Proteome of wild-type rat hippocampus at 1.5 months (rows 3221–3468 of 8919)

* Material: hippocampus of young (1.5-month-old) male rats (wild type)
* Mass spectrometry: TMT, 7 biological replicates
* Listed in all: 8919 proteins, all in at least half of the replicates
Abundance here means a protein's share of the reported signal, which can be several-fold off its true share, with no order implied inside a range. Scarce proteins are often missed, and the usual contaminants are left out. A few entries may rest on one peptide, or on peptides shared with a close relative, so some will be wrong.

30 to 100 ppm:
* Abca1
* Abhd10
* Abraxas2
* Acsl5
* Ago1
* Aida
* Alad
* Alyref
* Ankrd34a
* Anp32e
* Apba2
* Arhgef17
* Arhgef28
* Arl6ip1
* Ate1
* Atg16l1
* Atrx
* Baz1b
* Bltp3a
* C2cd4c
* Cacng3
* Camk1
* Capg
* Cars2
* Cc2d1b
* Ccdc124
* Cd151
* Cdc16
* Cdc26
* Cdk5rap3
* Cdkn1b
* Cdr2l
* Ces1c
* Cfap20
* Cfb
* Cfh
* Chmp4b
* Chtopl1
* Clcn4
* Cmbl
* Cmtm5
* Cnnm1
* Cnnm2
* Col6a2
* Commd3
* Commd9
* Coq5
* Cox17
* Cplx3
* Cpne2
* Cpne3
* Cyb5a
* Cyth2
* Dcx
* Ddr1
* Dennd1a
* Dnajc16
* Dyrk1a
* Ehd2
* Eif1
* Emb
* Emc7
* Eno3
* Epb41
* Erap1
* Erg28
* Fam131b
* Fam171a1
* Fam234b
* Fau
* Fcho2
* Fnta
* Fry
* Gab1
* Galc
* Galns
* Gbf1
* Gclm
* Get1
* Glyr1
* Gmppa
* Gnai3
* Golga5
* Golga7
* Gpm6b
* Gpr37l1
* Gucy1a1
* Hdhd5
* Herc4
* Hmgn1
* Hnrnph3
* Hscb
* Hspb1
* Ilvbl
* Inpp5k
* Inppl1
* Jakmip1
* Kcnd3
* Kcnj10
* Kcnj3
* Kcnn3
* Kctd4
* Kif1b
* Kpna4
* Kras
* L2hgdh
* Larp4b
* Lclat1
* Lmcd1
* LOC102553099
* LOC681355
* Lrsam1
* Lsm6
* Lss
* Lyn
* Map4k3
* Mdga1
* Mdp1
* Mib1
* Miga2
* Mios
* Mix23
* Mlip
* Mlst8
* Mpc1
* Mrps26
* Mrps30
* Mrps31
* Msto1
* Mtfp1
* Mtrex
* Mylk
* Myo9b
* Ndufaf1
* Ndufaf2
* Ndufaf3
* Ndufaf5
* Ndufv3
* Nek7
* Nkiras1
* Nrip3
* Nrn1
* Nsun2
* Nudt5
* Numb
* Nup133
* Opalin
* Ophn1
* Osgep
* Pcdh19
* Pcdhgc3
* Pde4a
* Pgm5
* Phka1
* Phlpp1
* Pik3cb
* Plbd2
* Plcb3
* Pnkd
* Pnpo
* Polr2b
* Pon2
* Ppif
* Ppip5k1
* Ppp2r5a
* Preb
* Rab22a
* Rab30
* Rab33b
* Rab9b
* Rae1
* Ralb
* Rbbp9
* Rbm15
* Rbm17
* Rbm8a
* Reep1
* Rell2
* Renbp
* Rgs7bp
* Ripor1
* Rlbp1
* Rock1
* Rpe
* Rpl35
* Rpl37a
* Rps6ka2
* Rps6ka3
* Rras
* Rufy2
* Rusf1
* Scn1a
* Scrg1
* Sdr39u1
* Sec63
* Serpina3k
* Serpini1
* Sidt1
* Slc12a9
* Slc22a23
* Slc30a1
* Slc4a3
* Slc4a8
* Slit1
* Snrk
* Snrpa1
* Snx15
* Snx18
* Snx7
* Sparc
* Spire1
* Spr
* Srpra
* Ssr3
* Sst
* Stard7
* Stat5b
* Sumo3
* Thoc2
* Timm21
* Tm9sf3
* Tm9sf4
* Tma7
* Tmco1
* Tmf1
* Tph2
* Trappc1
* Trappc13
* Trim32
* Ttc19
* Ttpal
* Ttr
* Tuba3a
* Tubgcp2
* Tusc3
* Ubap2
* Ubr2
* Ubr3
* Ufsp2
* Uqcc2
* Usp31
* Uvrag
* Wdr45b
* Xrcc5
* Zbtb8os
* Zer1
* Zfp512
* Zyg11b